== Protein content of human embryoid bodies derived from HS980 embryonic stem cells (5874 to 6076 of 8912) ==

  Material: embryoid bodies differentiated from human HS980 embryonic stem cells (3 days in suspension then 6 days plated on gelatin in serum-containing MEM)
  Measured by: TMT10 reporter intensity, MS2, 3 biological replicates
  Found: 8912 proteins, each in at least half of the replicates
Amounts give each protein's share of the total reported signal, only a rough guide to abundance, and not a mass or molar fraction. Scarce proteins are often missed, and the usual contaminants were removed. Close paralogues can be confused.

KCTD3 (BTB/POZ domain-containing protein KCTD3) [Q9Y597]: 21 ppm; BID (BH3-interacting domain death agonist) [P55957]: 21 ppm; SPRYD7 (SPRY domain-containing protein 7) [Q5W111]: 21 ppm; MGAT2 (Alpha-1,6-mannosyl-glycoprotein 2-beta-N-acetylglucosaminyltransferase) [Q10469]: 21 ppm; DEF6 (Differentially expressed in FDCP 6 homolog) [Q9H4E7]: 21 ppm; BDH1 (D-beta-hydroxybutyrate dehydrogenase, mitochondrial) [Q02338]: 21 ppm; MCL1 (Induced myeloid leukemia cell differentiation protein Mcl-1) [Q07820]: 21 ppm; GHDC (GH3 domain-containing protein) [Q8N2G8]: 21 ppm; A0A1P0AZG4: 21 ppm; NOS1AP (Carboxyl-terminal PDZ ligand of neuronal nitric oxide synthase protein) [O75052]: 21 ppm; PFKFB3 (6-phosphofructo-2-kinase/fructose-2,6-bisphosphatase 3) [Q16875]: 21 ppm; CHD6 (Chromodomain-helicase-DNA-binding protein 6) [Q8TD26]: 21 ppm; CERS2 (Ceramide synthase 2) [Q96G23]: 21 ppm; PMF1 (Polyamine-modulated factor 1) [Q6P1K2]: 21 ppm; NAT14 (Probable N-acetyltransferase 14) [Q8WUY8]: 21 ppm; PDSS2 (All trans-polyprenyl-diphosphate synthase PDSS2) [Q86YH6]: 21 ppm; NDUFB7 (NADH dehydrogenase [ubiquinone] 1 beta subcomplex subunit 7) [P17568]: 21 ppm; RNF123 (E3 ubiquitin-protein ligase RNF123) [Q5XPI4]: 21 ppm; RASSF8 (Ras association domain-containing protein 8) [Q8NHQ8]: 21 ppm; IFT122 (Intraflagellar transport protein 122 homolog) [Q9HBG6]: 21 ppm; FLYWCH2 (FLYWCH family member 2) [Q96CP2]: 21 ppm.
P3H4 (Endoplasmic reticulum protein SC65) [Q92791]: 21 ppm; TIMM10 (Mitochondrial import inner membrane translocase subunit Tim10) [P62072]: 21 ppm; CUTC (Copper homeostasis protein cutC homolog) [Q9NTM9]: 21 ppm; TMEM179B (Transmembrane protein 179B) [Q7Z7N9]: 21 ppm; MERTK (Tyrosine-protein kinase Mer) [Q12866]: 21 ppm; CCDC71 (Coiled-coil domain-containing protein 71) [Q8IV32]: 21 ppm; DOCK3 (Dedicator of cytokinesis protein 3) [Q8IZD9]: 21 ppm; MED20 (Mediator of RNA polymerase II transcription subunit 20) [Q9H944]: 21 ppm; TUBB4A (Tubulin beta-4A chain) [P04350]: 21 ppm; TNFRSF11B (Tumor necrosis factor receptor superfamily member 11B) [O00300]: 21 ppm; GDAP2 (Ganglioside-induced differentiation-associated protein 2) [Q9NXN4]: 21 ppm; WDR81 (WD repeat-containing protein 81) [Q562E7]: 21 ppm; BLOC1S4 (Biogenesis of lysosome-related organelles complex 1 subunit 4) [Q9NUP1]: 21 ppm; PCGF6 (Polycomb group RING finger protein 6) [Q9BYE7]: 21 ppm; MMAB (Corrinoid adenosyltransferase MMAB) [Q96EY8]: 21 ppm; SECISBP2 (Selenocysteine insertion sequence-binding protein 2) [Q96T21]: 21 ppm; EIF2AK3 (Eukaryotic translation initiation factor 2-alpha kinase 3) [Q9NZJ5]: 21 ppm; SLC12A7 (Solute carrier family 12 member 7) [Q9Y666]: 21 ppm; INTS5 (Integrator complex subunit 5) [Q6P9B9]: 21 ppm; MTX3 (Metaxin-3) [Q5HYI7]: 21 ppm; MFSD4B (Sodium-dependent glucose transporter 1) [Q5TF39]: 21 ppm.
PRMT6 (Protein arginine N-methyltransferase 6) [Q96LA8]: 21 ppm; MAF1 (Repressor of RNA polymerase III transcription MAF1 homolog) [Q9H063]: 21 ppm; DENND5A (DENN domain-containing protein 5A) [Q6IQ26]: 21 ppm; AIFM2 (Ferroptosis suppressor protein 1) [Q9BRQ8]: 21 ppm; DNPH1 (5-hydroxymethyl-dUMP N-hydrolase) [O43598]: 21 ppm; ERF (ETS domain-containing transcription factor ERF) [P50548]: 21 ppm; JMJD6 (Bifunctional arginine demethylase and lysyl-hydroxylase JMJD6) [Q6NYC1]: 21 ppm; ZWINT (Outer kinetochore KNL1 complex subunit ZWINT) [O95229]: 21 ppm; ZBTB7A (Zinc finger and BTB domain-containing protein 7A) [O95365]: 21 ppm; GON4L (GON-4-like protein) [Q3T8J9]: 21 ppm; ACYP2 (Acylphosphatase-2) [P14621]: 21 ppm; ARAP3 (Arf-GAP with Rho-GAP domain, ANK repeat and PH domain-containing protein 3) [Q8WWN8]: 21 ppm; ATP6V0A2 (V-type proton ATPase 116 kDa subunit a 2) [Q9Y487]: 21 ppm; DENND1A (DENN domain-containing protein 1A) [Q8TEH3]: 21 ppm; LYRM7 (Complex III assembly factor LYRM7) [Q5U5X0]: 21 ppm; TMUB1 (Transmembrane and ubiquitin-like domain-containing protein 1) [Q9BVT8]: 21 ppm; WDFY2 (WD repeat and FYVE domain-containing protein 2) [Q96P53]: 21 ppm; CTNNBIP1 (Beta-catenin-interacting protein 1) [Q9NSA3]: 21 ppm; ATG5 (Autophagy protein 5) [Q9H1Y0]: 21 ppm; PIM2 (Serine/threonine-protein kinase pim-2) [Q9P1W9]: 21 ppm; PHLDB3 (Pleckstrin homology-like domain family B member 3) [Q6NSJ2]: 21 ppm.
STK25 (Serine/threonine-protein kinase 25) [O00506]: 21 ppm; TRIM44 (Tripartite motif-containing protein 44) [Q96DX7]: 21 ppm; NUBP1 (Cytosolic Fe-S cluster assembly factor NUBP1) [P53384]: 21 ppm; ODF2 (Outer dense fiber protein 2) [Q5BJF6]: 21 ppm; CCDC117 (Coiled-coil domain-containing protein 117) [Q8IWD4]: 20 ppm; JADE1 (Protein Jade-1) [Q6IE81]: 20 ppm; DDHD2 (Triacylglycerol hydrolase DDHD2) [O94830]: 20 ppm; DGLUCY (D-glutamate cyclase, mitochondrial) [Q7Z3D6]: 20 ppm; RNF34 (E3 ubiquitin-protein ligase RNF34) [Q969K3]: 20 ppm; COMP (Cartilage oligomeric matrix protein) [P49747]: 20 ppm; EXOG (Nuclease EXOG, mitochondrial) [Q9Y2C4]: 20 ppm; GATA3 (Trans-acting T-cell-specific transcription factor GATA-3) [P23771]: 20 ppm; TSPAN14 (Tetraspanin-14) [Q8NG11]: 20 ppm; CTIF (CBP80/20-dependent translation initiation factor) [O43310]: 20 ppm; IRF9 (Interferon regulatory factor 9) [Q00978]: 20 ppm; CD274 (Programmed cell death 1 ligand 1) [Q9NZQ7]: 20 ppm; ERCC6 (DNA excision repair protein ERCC-6) [Q03468]: 20 ppm; PPP1R3D (Protein phosphatase 1 regulatory subunit 3D) [O95685]: 20 ppm; BGN (Biglycan) [P21810]: 20 ppm; SSBP3 (Single-stranded DNA-binding protein 3) [Q9BWW4]: 20 ppm; ARVCF (Splicing regulator ARVCF) [O00192]: 20 ppm.
TSPYL1 (Testis-specific Y-encoded-like protein 1) [Q9H0U9]: 20 ppm; DNAJB5 (DnaJ homolog subfamily B member 5) [O75953]: 20 ppm; AAR2 (Protein AAR2 homolog) [Q9Y312]: 20 ppm; FOXO4 (Forkhead box protein O4) [P98177]: 20 ppm; CRYBG3 (Very large A-kinase anchor protein) [Q68DQ2]: 20 ppm; FKBPL (FK506-binding protein-like) [Q9UIM3]: 20 ppm; ZCCHC17 (Zinc finger CCHC domain-containing protein 17) [Q9NP64]: 20 ppm; AGPAT3 (1-acyl-sn-glycerol-3-phosphate acyltransferase gamma) [Q9NRZ7]: 20 ppm; ZNF706 (Zinc finger protein 706) [Q9Y5V0]: 20 ppm; GARRE1 (Granule associated Rac and RHOG effector protein 1) [O15063]: 20 ppm; COL26A1 (Collagen alpha-1(XXVI) chain) [Q96A83]: 20 ppm; BLZF1 (Golgin-45) [Q9H2G9]: 20 ppm; FAM83D (Protein FAM83D) [Q9H4H8]: 20 ppm; VGF (Neurosecretory protein VGF) [O15240]: 20 ppm; DGKE (Diacylglycerol kinase epsilon) [P52429]: 20 ppm; VGLL1 (Transcription cofactor vestigial-like protein 1) [Q99990]: 20 ppm; SERINC3 (Serine incorporator 3) [Q13530]: 20 ppm; ARHGAP4 (Rho GTPase-activating protein 4) [P98171]: 20 ppm; MAPRE3 (Microtubule-associated protein RP/EB family member 3) [Q9UPY8]: 20 ppm; TRIM3 (Tripartite motif-containing protein 3) [O75382]: 20 ppm; RFK (Riboflavin kinase) [Q969G6]: 20 ppm.
SLC30A6 (Zinc transporter 6) [Q6NXT4]: 20 ppm; RUNX1 (Runt-related transcription factor 1) [Q01196]: 20 ppm; ADCY6 (Adenylate cyclase type 6) [O43306]: 20 ppm; SEMA5A (Semaphorin-5A) [Q13591]: 20 ppm; C4orf50 (Uncharacterized protein C4orf50) [Q6ZRC1]: 20 ppm; GABARAPL1 (Gamma-aminobutyric acid receptor-associated protein-like 1) [Q9H0R8]: 20 ppm; H3-7 (Histone H3-7) [Q5TEC6]: 20 ppm; PTPRA (Receptor-type tyrosine-protein phosphatase alpha) [P18433]: 20 ppm; NEK4 (Serine/threonine-protein kinase Nek4) [P51957]: 20 ppm; FBLL1 (RNA 2'-O-methyltransferase FBLL1) [A6NHQ2]: 20 ppm; RILPL1 (RILP-like protein 1) [Q5EBL4]: 20 ppm; ZFHX3 (Zinc finger homeobox protein 3) [Q15911]: 20 ppm; COMMD8 (COMM domain-containing protein 8) [Q9NX08]: 20 ppm; MLLT11 (Protein AF1q) [Q13015]: 20 ppm; TBC1D7 (TBC1 domain family member 7) [Q9P0N9]: 20 ppm; NR2C2AP (Nuclear receptor 2C2-associated protein) [Q86WQ0]: 20 ppm; TSC22D4 (TSC22 domain family protein 4) [Q9Y3Q8]: 20 ppm; JMJD8 (JmjC domain-containing protein 8) [Q96S16]: 20 ppm; ALKBH2 (DNA oxidative demethylase ALKBH2) [Q6NS38]: 20 ppm; R3HDM1 (R3H domain-containing protein 1) [Q15032]: 20 ppm; SIGMAR1 (Sigma non-opioid intracellular receptor 1) [Q99720]: 20 ppm.
ATG13 (Autophagy-related protein 13) [O75143]: 20 ppm; TRMT61B (tRNA (adenine(58)-N(1))-methyltransferase, mitochondrial) [Q9BVS5]: 20 ppm; ARHGAP32 (Rho GTPase-activating protein 32) [A7KAX9]: 20 ppm; SSNA1 (Microtubule nucleation factor SSNA1) [O43805]: 20 ppm; GDF3 (Growth/differentiation factor 3) [Q9NR23]: 20 ppm; TRNAU1AP (tRNA selenocysteine 1-associated protein 1) [Q9NX07]: 20 ppm; NEFM (Neurofilament medium polypeptide) [P07197]: 20 ppm; KLRG2 (Killer cell lectin-like receptor subfamily G member 2) [A4D1S0]: 20 ppm; PSMG4 (Proteasome assembly chaperone 4) [Q5JS54]: 20 ppm; C2CD2 (C2 domain-containing protein 2) [Q9Y426]: 20 ppm; CYLD (Ubiquitin carboxyl-terminal hydrolase CYLD) [Q9NQC7]: 20 ppm; PAN2 (PAN2-PAN3 deadenylation complex catalytic subunit PAN2) [Q504Q3]: 20 ppm; SEPHS2 (Selenide, water dikinase 2) [Q99611]: 20 ppm; RBMS2 (RNA-binding motif, single-stranded-interacting protein 2) [Q15434]: 20 ppm; PPP2R5C (Serine/threonine-protein phosphatase 2A 56 kDa regulatory subunit gamma isoform) [Q13362]: 20 ppm; PDCD2 (Programmed cell death protein 2) [Q16342]: 20 ppm; TYW5 (tRNA wybutosine-synthesizing protein 5) [A2RUC4]: 20 ppm; COX7A2 (Cytochrome c oxidase subunit 7A2, mitochondrial) [P14406]: 20 ppm; RAD23A (UV excision repair protein RAD23 homolog A) [P54725]: 20 ppm; ANOS1 (Anosmin-1) [P23352]: 20 ppm; TPPP3 (Tubulin polymerization-promoting protein family member 3) [Q9BW30]: 20 ppm.
MOCS3 (Adenylyltransferase and sulfurtransferase MOCS3) [O95396]: 20 ppm; RRM2B (Ribonucleoside-diphosphate reductase subunit M2 B) [Q7LG56]: 20 ppm; CIC (Protein capicua homolog) [I3L2J0]: 20 ppm; TMEM106B (Transmembrane protein 106B) [Q9NUM4]: 20 ppm; MLST8 (Target of rapamycin complex subunit LST8) [Q9BVC4]: 20 ppm; LINGO1 (Leucine-rich repeat and immunoglobulin-like domain-containing nogo receptor-interacting protein 1) [Q96FE5]: 20 ppm; ZFAND3 (AN1-type zinc finger protein 3) [Q9H8U3]: 20 ppm; SENP1 (Sentrin-specific protease 1) [Q9P0U3]: 20 ppm; VKORC1 (Vitamin K epoxide reductase complex subunit 1) [Q9BQB6]: 20 ppm; RETREG3 (Reticulophagy regulator 3) [Q86VR2]: 20 ppm; PIMREG (Protein PIMREG) [Q9BSJ6]: 20 ppm; ZIC3/ZIC1 (Zinc finger protein ZIC 3) [O60481]: 20 ppm; MTARC1 (Mitochondrial amidoxime-reducing component 1) [Q5VT66]: 20 ppm; TRAF6 (TNF receptor-associated factor 6) [Q9Y4K3]: 20 ppm; PLEK2 (Pleckstrin-2) [Q9NYT0]: 20 ppm; BLOC1S2 (Biogenesis of lysosome-related organelles complex 1 subunit 2) [Q6QNY1]: 20 ppm; IFT25 (Intraflagellar transport protein 25 homolog) [Q9Y547]: 20 ppm; RTN4IP1 (NAD(P)H oxidoreductase RTN4IP1, mitochondrial) [Q8WWV3]: 20 ppm; HINT2 (Adenosine 5'-monophosphoramidase HINT2) [Q9BX68]: 20 ppm; SNX33 (Sorting nexin-33) [Q8WV41]: 20 ppm; FAM210A (Protein FAM210A) [Q96ND0]: 20 ppm.
ABHD6 (Monoacylglycerol lipase ABHD6) [Q9BV23]: 20 ppm; PHF21A (PHD finger protein 21A) [Q96BD5]: 20 ppm; APBB2 (Amyloid beta precursor protein binding family B member 2) [Q92870]: 20 ppm; SLC25A46 (Mitochondrial outer membrane protein SLC25A46) [Q96AG3]: 19 ppm; POT1 (Protection of telomeres protein 1) [Q9NUX5]: 19 ppm; CRYM (Ketimine reductase mu-crystallin) [Q14894]: 19 ppm; MRPS28 (Small ribosomal subunit protein bS1m) [Q9Y2Q9]: 19 ppm; HEMK2 (Methyltransferase HEMK2) [Q9Y5N5]: 19 ppm; MIER3 (Mesoderm induction early response protein 3) [Q7Z3K6]: 19 ppm; SP4 (Transcription factor Sp4) [Q02446]: 19 ppm; SIK3 (Serine/threonine-protein kinase SIK3) [Q9Y2K2]: 19 ppm; NHSL1 (NHS-like protein 1) [Q5SYE7]: 19 ppm; DNAJB9 (DnaJ homolog subfamily B member 9) [Q9UBS3]: 19 ppm; ECSIT (Evolutionarily conserved signaling intermediate in Toll pathway, mitochondrial) [Q9BQ95]: 19 ppm; PGPEP1 (Pyroglutamyl-peptidase 1) [Q9NXJ5]: 19 ppm; TEAD4 (Transcriptional enhancer factor TEF-3) [Q15561]: 19 ppm; PHC2 (Polyhomeotic-like protein 2) [Q8IXK0]: 19 ppm; PPIC (Peptidyl-prolyl cis-trans isomerase C) [P45877]: 19 ppm; PNPO (Pyridoxine-5'-phosphate oxidase) [Q9NVS9]: 19 ppm; MMADHC (Cobalamin trafficking protein CblD) [Q9H3L0]: 19 ppm; RAP1A (Ras-related protein Rap-1A) [P62834]: 19 ppm.
STX17 (Syntaxin-17) [P56962]: 19 ppm; METTL26 (Methyltransferase-like 26) [Q96S19]: 19 ppm; TCF7L1 (Transcription factor 7-like 1) [Q9HCS4]: 19 ppm; MTMR3 (Phosphatidylinositol-3,5-bisphosphate 3-phosphatase MTMR3) [Q13615]: 19 ppm; ASTN2 (Astrotactin-2) [O75129]: 19 ppm; STXBP6 (Syntaxin-binding protein 6) [Q8NFX7]: 19 ppm; SCUBE3 (Signal peptide, CUB and EGF-like domain-containing protein 3) [Q8IX30]: 19 ppm; PLEKHA8 (Pleckstrin homology domain-containing family A member 8) [Q96JA3]: 19 ppm; ARHGAP26 (Rho GTPase-activating protein 26) [Q9UNA1]: 19 ppm; RAB39A (Ras-related protein Rab-39A) [Q14964]: 19 ppm; ANKRD11 (Ankyrin repeat domain-containing protein 11) [Q6UB99]: 19 ppm; RSBN1 (Lysine-specific demethylase 9) [Q5VWQ0]: 19 ppm; TUT1 (Speckle targeted PIP5K1A-regulated poly(A) polymerase) [Q9H6E5]: 19 ppm; PRR15 (Proline-rich protein 15) [Q8IV56]: 19 ppm.